Title: ADPRS, ADP-ribosylhydrolase ARH3, Homo sapiens (entries 1 to 262 of 788)

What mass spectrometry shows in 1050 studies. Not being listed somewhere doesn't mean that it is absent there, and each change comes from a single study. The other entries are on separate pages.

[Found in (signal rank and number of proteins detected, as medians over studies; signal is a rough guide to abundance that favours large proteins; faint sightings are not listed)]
NCI-H292 cells: #380 of 6000 (1 study)
COR-L24 cells: #540 of 8500 (1 study)
patient-derived tumoroids: #510 of 6600 (1 study)
AGS cells: #530 of 5300 (3 studies, 340 to 1900)
jejunal enteroids: #900 of 6700 (1 study)
medulloblastoma tumor: #1100 of 8300 (1 study)
skin tumor: #1000 of 6500 (1 study)
SNU-387 cells: #1000 of 6300 (2 studies, 330 to 1800)
medulloblastoma: #1200 of 7700 (2 studies, 1000 to 1400)
JHOC-5 cells: #1200 of 6900 (2 studies, 1100 to 1300)
stem cell-derived islets: #970 of 4700 (1 study)
jejunal enterocytes: #1100 of 6200 (1 study)
articular chondrocytes: #1300 of 7200 (1 study)
memory T cells: #1100 of 5500 (1 study)
chronic lymphocytic leukemia cells: #930 of 3800 (3 studies, 920 to 1300)
circulating osteoprogenitor cells: #810 of 2900 (1 study)
HFFF2 cells (Homo sapiens with Human betaherpesvirus 5): #1300 of 6800 (1 study)
blood: #900 of 3400 (1 study)
jejunal mucosa: #1200 of 6400 (1 study)
synovial membrane: #1300 of 7000 (1 study)
placenta barrier model: #1300 of 7000 (1 study)
lymphoma cell lines: #1500 of 9100 (1 study)
OVSAHO cells: #1100 of 5000 (1 study)
KURAMOCHI cells: #1200 of 5100 (1 study)
IMR-90 cells: #1400 of 7500 (1 study)
naive T cells: #1200 of 5400 (1 study)
1321N1 cells: #1800 of 11000 (1 study)
EBC-1 cells: #1200 of 5000 (2 studies, 810 to 1600)
CD34+ hematopoietic stem/progenitor cells: #1400 of 7000 (1 study)
VL-17A cells: #1300 of 6100 (1 study)
NT2 cells: #1400 of 6100 (2 studies, 1200 to 1500)
occipital artery: #1100 of 4200 (1 study)
mobilized peripheral blood CD34+ cells: #1600 of 8300 (1 study)
HEL cells: #1300 of 5500 (1 study)
red blood cells: #500 of 760 (1 study)
iPSC-derived microglia: #1500 of 6500 (3 studies, 1100 to 2300)
TT cells: #1600 of 8100 (1 study)
kidney tubular epithelial cells: #1700 of 9200 (1 study)
MEG-01 cells: #1600 of 7300 (2 studies, 1300 to 1800)
ovarian tumor: #1600 of 7300 (3 studies, 1400 to 1700)
KBM-7 cells: #1600 of 7500 (1 study)
differentiated neural progenitor cells: #1400 of 5900 (1 study)
SK-MEL-28 cells: #2000 of 11000 (1 study)
LN-18 cells: #900 of 2300 (1 study)
lung adenocarcinoma cells: #1600 of 7100 (2 studies, 1500 to 1700)
VCaP cells: #1500 of 6300 (2 studies, 760 to 2300)
EA.hy926 cells: #1700 of 7900 (2 studies, 940 to 2500)
UMRC-2 cells: #950 of 2400 (1 study)
neurons: #1500 of 5800 (1 study)
KM12C cells: #1600 of 6800 (1 study)
T-ALL cells: #1700 of 7500 (1 study)
pancreatic cancer cell lines: #1200 of 3500 (1 study)
BEAS-2B cells: #1400 of 5100 (2 studies, 1200 to 1700)
endometrium: #1200 of 4000 (1 study)
lung tumor: #1500 of 5700 (4 studies, 1300 to 3300)
germinal vesicle oocytes: #1500 of 6000 (1 study)
choroid plexus organoids: #1600 of 6300 (1 study)
leukemic stem/progenitor cells: #1800 of 7800 (1 study)
intestine: #1000 of 2600 (1 study)
SaOS-2 cells: #1500 of 5400 (2 studies, 1400 to 1500)
LX-2 cells: #1700 of 7300 (2 studies, 1600 to 1900)
stem cell-derived cardiomyocyte aggregates: #1300 of 4000 (1 study)
cancer-associated fibroblasts: #1700 of 6700 (2 studies, 1400 to 2000)
melanoma: #1700 of 7300 (3 studies, 1300 to 2500)
microglia: #1700 of 7200 (1 study)
pancreatic neuroendocrine neoplasm: #1700 of 7000 (1 study)
pancreatic stroma: #1500 of 5300 (1 study)
HFFF2 cells: #1700 of 6700 (1 study)
melanoma tumor: #1100 of 2700 (1 study)
SCC13 cells: #1400 of 4400 (1 study)
mammary epithelial and breast cancer cell lines: #1400 of 4300 (1 study)
synovial fibroblasts: #1600 of 6000 (1 study)
liver metastasis: #1800 of 7000 (1 study)
SET-2 cells: #1600 of 5900 (1 study)
telencephalic organoids: #1600 of 5900 (1 study)
type 1 skeletal muscle fibers: #920 of 1900 (1 study)
SEM cells: #1900 of 8100 (1 study)
adrenal gland: #1700 of 6300 (3 studies, 1200 to 2300)
PC-3 cells: #1600 of 5800 (10 studies, middle half 1500 to 1900)
IGROV1 cells: #1500 of 5200 (1 study)
skeletal muscle fibers: #1100 of 2700 (2 studies, 980 to 1200)
iPSC-derived midbrain dopaminergic neurons: #1800 of 6800 (2 studies, 1600 to 1900)
CaOV3 cells: #1500 of 5000 (1 study)
KM12SM cells: #1800 of 6700 (1 study)
double-positive cells: #1600 of 5800 (1 study)
skin organoid epidermis: #1800 of 7100 (1 study)
A375R cells: #1600 of 5600 (1 study)
NIH:OVCAR-3 cells: #1500 of 4900 (1 study)
exocrine pancreas parenchyma: #1700 of 5900 (1 study)
sperm: #1500 of 4500 (6 studies, 1000 to 3300)
BLM cells: #1900 of 7700 (1 study)
temporal artery: #1400 of 4200 (1 study)
induced regulatory T cells: #1300 of 3500 (1 study)
left ventricle myocardium: #1200 of 2700 (2 studies, 1100 to 1300)
iPSC-derived myoblasts: #1700 of 5700 (1 study)
GAMG cells: #1800 of 7000 (2 studies, 1700 to 2000)
coronary artery endothelial cells: #1500 of 4700 (3 studies, 910 to 2400)
cardiac organoids: #1600 of 5200 (2 studies, 1200 to 2000)
prostate cancer organoids: #1900 of 7100 (1 study)
MD55A3 cells: #1900 of 7700 (1 study)
tear fluid: #1200 of 3000 (3 studies, 1200 to 1400)
Caco-2 cells: #1600 of 5200 (5 studies, 750 to 4000)
dermal interstitial fluid: #800 of 1300 (1 study)
breast tumor: #1400 of 3700 (8 studies, middle half 1100 to 1500)
bronchial epithelial cells (Homo sapiens with Severe acute respiratory syndrome-related coronavirus): #1700 of 5400 (1 study)
pericytes (Homo sapiens with Severe acute respiratory syndrome coronavirus 2): #1800 of 6500 (1 study)
LGG275 astrocytoma cells: #1700 of 5300 (1 study)
LNCaP cells: #1800 of 6100 (6 studies, 750 to 4400)
MDA-MB-468 cells: #1700 of 5600 (5 studies, 1100 to 2200)
SH-SY5Y cells: #2000 of 7500 (13 studies, middle half 1500 to 2500)
SK-OV-3 cells: #1500 of 4400 (4 studies, 1300 to 1700)
CD4+CCR6+ T cells: #1600 of 5000 (1 study)
right ventricle myocardium: #1200 of 2600 (1 study)
iPSC-derived retinal pigment epithelium: #2000 of 7600 (1 study)
bronchial epithelial cells (Homo sapiens with Severe acute respiratory syndrome coronavirus 2): #1700 of 5400 (1 study)
pericytes (Homo sapiens with Human immunodeficiency virus 1 with Severe acute respiratory syndrome coronavirus 2): #1900 of 6500 (1 study)
RCC4 cells: #1800 of 6300 (1 study)
cerebral organoids: #1900 of 6500 (6 studies, 820 to 2700)
tonsil: #1600 of 5000 (1 study)
Ewing sarcoma cells: #2000 of 7300 (1 study)
cardiac endothelial cells: #2100 of 8400 (1 study)
ARPE-19 cells: #1900 of 6600 (2 studies, 1200 to 2600)
naive B cells: #1000 of 1800 (1 study)
gingival fibroblasts (Homo sapiens with Human alphaherpesvirus 1): #1700 of 5200 (1 study)
pancreatic stellate cells: #1500 of 4200 (1 study)
HEK293T cells (Homo sapiens with Severe acute respiratory syndrome coronavirus 2): #1700 of 5200 (1 study)
U-87 MG cells: #2000 of 7400 (3 studies, 1800 to 3100)
liver endothelial cells: #2200 of 8400 (1 study)
lung endothelial cells: #2200 of 8500 (1 study)
endothelial colony forming cells: #2100 of 8300 (1 study)
Jurkat cells: #1900 of 6500 (15 studies, middle half 1700 to 2600)
pancreatic duct-like organoids: #1500 of 4200 (1 study)
upper respiratory tract swabs (Homo sapiens with Severe acute respiratory syndrome coronavirus 2): #820 of 1200 (1 study)
blood outgrowth endothelial cells: #2200 of 8300 (1 study)
kidney tubulointerstitium: #2000 of 6800 (1 study)
hESC-derived organoids: #2000 of 7200 (1 study)
skin mast cells: #1300 of 2900 (1 study)
kidney: #1500 of 4200 (4 studies, 1500 to 2400)
medulla oblongata: #1300 of 2900 (1 study)
Merkel cell carcinoma xenograft tumor (Homo sapiens with Mus musculus): #2500 of 11000 (1 study)
rectal cancer: #1500 of 4000 (1 study)
SK-MEL-2 cells: #1900 of 6600 (1 study)
glioma stem cells: #2200 of 8500 (2 studies, 1400 to 3100)
MFM223 and MDA-MB-231 cells: #2000 of 6900 (1 study)
CA1 region of hippocampus: #1800 of 5300 (1 study)
esophagus: #1800 of 5800 (3 studies, 1500 to 2700)
HFFF-TERT fibroblasts (Homo sapiens with Human betaherpesvirus 5): #2100 of 7800 (1 study)
type 2 skeletal muscle fibers: #1100 of 1900 (1 study)
iPSC-derived neuronal cells: #2100 of 7600 (1 study)
TEX cells: #2000 of 6800 (1 study)
iPSC-derived cardiomyocytes: #1900 of 6000 (7 studies, 1500 to 2800)
glioblastoma cells: #1700 of 4700 (4 studies, 1100 to 2800)
kidney endothelial cells: #2200 of 8500 (1 study)
pancreas: #1600 of 4500 (5 studies, 1600 to 2900)
primary hepatocytes: #1800 of 5400 (2 studies, 1500 to 2100)
soleus muscle: #1700 of 4700 (2 studies, 1100 to 2300)
H441 cells: #2200 of 7700 (2 studies, 1900 to 2400)
peripheral blood mononuclear cells: #1900 of 5900 (5 studies, 1000 to 2800)
CD8+ T cells: #1300 of 2600 (3 studies, 1100 to 1500)
Flp-In T-REx 293 cells: #2200 of 8300 (1 study)
stratum corneum: #1500 of 3500 (1 study)
macrophages: #1500 of 3600 (2 studies)
trophoblast stem cells: #1800 of 5200 (2 studies, 1600 to 2000)
colon cancer cells: #1900 of 6100 (1 study)
DAOY cells: #1900 of 5900 (2 studies, 1600 to 2200)
heart left ventricle: #1800 of 5500 (3 studies, 1400 to 2300)
CD3+ T cells: #1400 of 3100 (1 study)
cortical organoids: #1700 of 4900 (4 studies, 1300 to 2200)
T24 cells: #1900 of 5700 (3 studies, 1500 to 2500)
frontal lobe: #1400 of 3000 (1 study)
neural stem cells: #2300 of 8400 (2 studies, 1800 to 2800)
conventional CD4+ T cells: #1400 of 3000 (1 study)
skin: #1500 of 3600 (8 studies, middle half 1300 to 1800)
T cells: #1500 of 3700 (7 studies, 1100 to 2300)
HepAD38 cells: #1700 of 4400 (1 study)
skeletal muscle: #1200 of 2400 (13 studies, middle half 1100 to 1500)
iPSC-derived midbrain progenitor cells: #2100 of 6700 (1 study)
brainstem: #1600 of 4000 (1 study)
thyroid gland: #1600 of 4100 (2 studies, 1500 to 1800)
colorectal adenoma: #1800 of 5200 (2 studies, 1500 to 2200)
HUVEC: #2000 of 6300 (6 studies, 1400 to 2700)
RC-K8 cells: #2200 of 7800 (1 study)
organotypic epidermis: #2100 of 6700 (1 study)
SNU-C5 cells (Homo sapiens with Escherichia coli): #2400 of 9100 (1 study)
H1299 cells: #2200 of 7300 (3 studies, 1200 to 2600)
AC16 cells: #2000 of 6500 (2 studies, 1700 to 2400)
PEER cells: #1500 of 3400 (1 study)
regulatory T cells: #1400 of 3100 (1 study)
brain endothelial cells: #2400 of 8500 (1 study)
OECM-1 cells: #2100 of 6700 (1 study)
spleen: #1500 of 3200 (1 study)
ES-2 cells: #1800 of 4800 (1 study)
ECRF24 cells: #1500 of 3300 (1 study)
SKOV3-IP1 cells: #2000 of 6300 (1 study)
adipose tissue mast cells: #1400 of 3000 (1 study)
bronchoalveolar lavage fluid: #1200 of 2000 (3 studies, 900 to 2700)
LPS141 cells: #2100 of 6600 (1 study)
HEK293 Flp-In cells: #2400 of 8400 (1 study)
1BR3-hTERT cells: #2200 of 7400 (1 study)
HT-1080 cells: #1800 of 5000 (5 studies, 1300 to 2200)
retinal pigment epithelium: #2200 of 7100 (1 study)
EGI-1 cells: #2000 of 5800 (1 study)
ovary: #1600 of 3600 (2 studies, 1200 to 1900)
metastatic tumor: #1200 of 2100 (1 study)
NCH82 cells: #1300 of 2600 (1 study)
Calu-3 cells (Homo sapiens with Severe acute respiratory syndrome coronavirus 2): #2300 of 7400 (4 studies, 1700 to 3800)
myoblasts: #1500 of 3400 (1 study)
intestinal organoid monolayers (Homo sapiens with microbial community): #2100 of 6300 (1 study)
lung: #1800 of 4700 (7 studies, 940 to 2200)
ovarian carcinoma: #1700 of 4400 (1 study)
monocyte-derived macrophages: #2000 of 5700 (7 studies, 1200 to 2200)
HPNE cells: #1900 of 4900 (1 study)
SK-N-SH cells (Homo sapiens with Severe acute respiratory syndrome coronavirus 2): #1800 of 4600 (1 study)
HepG2 cells: #2100 of 6200 (19 studies, middle half 1700 to 2400)
neural progenitor cells: #2300 of 7300 (3 studies, 1600 to 4500)
A431 cells: #2400 of 7900 (3 studies, 950 to 2400)
cerebellum: #1600 of 3800 (3 studies, 1400 to 1800)
U2OS cells: #1900 of 5000 (19 studies, middle half 1700 to 2200)
dermal lymphatic endothelial cells: #1800 of 4600 (1 study)
urothelial tumor cells: #1600 of 3700 (1 study)
epidermis of skin equivalent: #1600 of 3700 (1 study)
P12-ICHIKAWA cells: #1500 of 3300 (1 study)
osteosarcoma cells: #2300 of 7100 (1 study)
RPTEC/TERT1 cells: #1600 of 3300 (2 studies, 1400 to 1700)
KGN cells: #1700 of 4100 (3 studies, 1700 to 2100)
dental pulp stem cells: #1800 of 4400 (1 study)
ACHN cells: #1600 of 3400 (1 study)
myoblasts (Homo sapiens with Zika virus): #1500 of 3300 (1 study)
ovarian clear cell carcinoma cells: #2100 of 6100 (1 study)
HFF-1 cells: #2000 of 5400 (3 studies, 2000 to 2700)
Capan-2 cells: #1600 of 3700 (2 studies, 1600 to 1700)
HCT-15 cells: #2100 of 5900 (2 studies, 1500 to 2600)
patient-derived glioblastoma cells: #1700 of 4100 (1 study)
peripheral blood leukocytes: #1700 of 4100 (1 study)
internal thoracic artery endothelial cells: #1500 of 3000 (1 study)
pericytes: #2200 of 6500 (1 study)
Caki-1 cells: #1600 of 3400 (1 study)
placenta: #1400 of 2500 (1 study)
entorhinal cortex: #1900 of 4800 (1 study)
activated CD4+ T cells: #1600 of 3400 (1 study)
cholangiocytes: #2400 of 7500 (1 study)
HPB-ALL cells: #1600 of 3200 (1 study)
Flp-In 293 cells: #2400 of 7700 (1 study)
BT-549 cells: #2300 of 7000 (3 studies, 1200 to 2900)
A375 cells: #2100 of 6000 (13 studies, middle half 1800 to 2300)
HEK293 cells: #2300 of 6800 (36 studies, middle half 1900 to 2800)
lentoid bodies: #2600 of 8700 (1 study)
SNU-C5 cells: #2500 of 8000 (1 study)
iPSC-derived neural cells: #2500 of 8300 (1 study)
WI-38 cells: #1400 of 2500 (1 study)
aortic endothelial cells: #2200 of 6100 (2 studies)
DU145 cells: #2200 of 6200 (2 studies, 1800 to 2500)
SW620 cells: #2300 of 6700 (4 studies, 1900 to 3700)
prefrontal cortex: #2000 of 5100 (2 studies, 930 to 3000)
HSB-2 cells: #1600 of 3300 (1 study)
MV4-11 cells: #2200 of 6300 (6 studies, 1600 to 2800)
SW1463 cells: #2600 of 8600 (1 study)
hepatic progenitor cells: #1600 of 3400 (1 study)
testis: #2100 of 5700 (1 study)
MDA-MB-231 cells: #2000 of 4900 (31 studies, middle half 1500 to 2300)
KARPAS-45 cells: #1600 of 3400 (1 study)
fibroblasts: #2300 of 6800 (5 studies, 2000 to 4200)